Title: EIF4A2 proximity labelling (BioID) in human cultured cells versus EGFP-BirA-FLAG control

EIF4A2 is a DEAD-box RNA helicase related to EIF4A1 that can unwind mRNA structure as part of the eIF4F translation initiation complex. Each bait here is fused to a promiscuous biotin ligase and expressed after tetracycline induction. On biotin addition, the ligase tags proteins close to the bait, which are then pulled down with streptavidin. The control is an EGFP fusion, which gives a background of proteins labelled nonspecifically by a freely diffusing bait.

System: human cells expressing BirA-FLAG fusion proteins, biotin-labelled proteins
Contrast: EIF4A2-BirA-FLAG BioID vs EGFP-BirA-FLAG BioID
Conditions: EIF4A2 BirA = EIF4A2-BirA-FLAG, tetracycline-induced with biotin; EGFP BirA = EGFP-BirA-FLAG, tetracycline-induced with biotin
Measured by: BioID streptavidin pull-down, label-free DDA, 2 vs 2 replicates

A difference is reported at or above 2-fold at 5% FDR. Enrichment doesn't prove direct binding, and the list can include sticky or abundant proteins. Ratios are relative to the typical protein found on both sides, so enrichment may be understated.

Of 1788 proteins tested, 51 were enriched.

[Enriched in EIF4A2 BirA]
Gene,Protein,Fold,Replicates agreeing
PDCD4,Programmed cell death protein 4,58x,2/2
EIF3L,Eukaryotic translation initiation factor 3 subunit L,33x,2/2
PRRC2B,Protein PRRC2B,29x,2/2
KIF1C,Kinesin-like protein KIF1C,19x,2/2
KIF1B,Kinesin-like protein KIF1B,18x,2/2
BIRC6,Dual E2 ubiquitin-conjugating enzyme/E3 ubiquitin-protein ligase BIRC6,18x,2/2
EIF4G3,Eukaryotic translation initiation factor 4 gamma 3,17x,2/2
EIF3A,Eukaryotic translation initiation factor 3 subunit A,15x,2/2
EIF4G2,Eukaryotic translation initiation factor 4 gamma 2,14x,2/2
EIF4G1,Eukaryotic translation initiation factor 4 gamma 1,13x,2/2
DDX3X,ATP-dependent RNA helicase DDX3X,13x,2/2
PCNT,Pericentrin,13x,2/2
GPBP1,Vasculin,12x,2/2
EIF3G,Eukaryotic translation initiation factor 3 subunit G,8.4x,2/2
FAM120A,Constitutive coactivator of PPAR-gamma-like protein 1,7.3x,2/2
TDRD3,Tudor domain-containing protein 3,6.9x,2/2
MACF1,"Microtubule-actin cross-linking factor 1, isoforms 1/2/3/4/5",6.9x,2/2
CNOT1,CCR4-NOT transcription complex subunit 1,6.2x,2/2
IBTK,Inhibitor of Bruton tyrosine kinase,6.1x,2/2
PRRC2A,Protein PRRC2A,6.1x,2/2
PRRC2C,Protein PRRC2C,5.7x,2/2
ERC1,ELKS/Rab6-interacting/CAST family member 1,5.2x,2/2
CSDE1,Cold shock domain-containing protein E1,5.1x,2/2
PRKDC,DNA-dependent protein kinase catalytic subunit,5x,2/2
ATXN2,Ataxin-2,4.7x,2/2
EIF2A,Eukaryotic translation initiation factor 2A,4.1x,2/2
STRAP,Serine-threonine kinase receptor-associated protein,4.1x,2/2
CRYBG3,Very large A-kinase anchor protein,3.9x,2/2
EIF4B,Eukaryotic translation initiation factor 4B,3.5x,2/2
ACACA,Acetyl-CoA carboxylase 1,3.4x,2/2
PC,"Pyruvate carboxylase, mitochondrial",3.4x,2/2
WWOX,WW domain-containing oxidoreductase,3.2x,2/2
DST,Dystonin,3.2x,2/2
GCN1,Stalled ribosome sensor GCN1,3x,2/2
MRTFB,Myocardin-related transcription factor B,3x,2/2
SERBP1,SERPINE1 mRNA-binding protein 1,2.7x,2/2
TTC28,Tetratricopeptide repeat protein 28,2.7x,2/2
MYH9,Myosin-9,2.5x,2/2
ATXN2L,Ataxin-2-like protein,2.5x,2/2
PCCA,"Propionyl-CoA carboxylase alpha chain, mitochondrial",2.4x,2/2
UBAP2L,Ubiquitin-associated protein 2-like,2.4x,2/2
UTRN,Utrophin,2.3x,2/2
EXOC4,Exocyst complex component 4,2.2x,2/2
ALMS1,Centrosome-associated protein ALMS1,2.2x,2/2
NUFIP2,FMR1-interacting protein NUFIP2,2.2x,2/2
GIGYF2,GRB10-interacting GYF protein 2,2.1x,2/2
CKAP5,Cytoskeleton-associated protein 5,2x,2/2

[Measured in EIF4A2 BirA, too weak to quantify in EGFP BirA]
Gene,Protein name,Replicates detected
EIF4A2,Eukaryotic initiation factor 4A-II,2/2
EIF3B,Eukaryotic translation initiation factor 3 subunit B,2/2
HERC1,Probable E3 ubiquitin-protein ligase HERC1,2/2
EIF4E2,Eukaryotic translation initiation factor 4E type 2,2/2

PDCD4, which binds eIF4A and inhibits it, has the largest fold change among proteins detected with both baits. Behind it come eIF3 subunits, eIF4G1, eIF4G2 and eIF4G3, DDX3X, CNOT1 and mRNP proteins such as ATXN2, CSDE1 and the PRRC2 family. EIF4A2 and some partners, including EIF3B and EIF4E2, were not detected with the EGFP control, and enrichment indicates proximity rather than direct binding.